== Neurospora crassa NCU08685 Phosphoribosylformylglycinamidine synthase ==

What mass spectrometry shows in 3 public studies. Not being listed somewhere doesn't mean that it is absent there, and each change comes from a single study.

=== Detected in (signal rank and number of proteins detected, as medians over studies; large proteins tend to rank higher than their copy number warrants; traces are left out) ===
- mycelium — rank 150 of 3600 (1 study)
- cultured cells — rank 210 of 3200 (2 studies, 79 to 340)
- conidia — rank 240 of 3600 (1 study)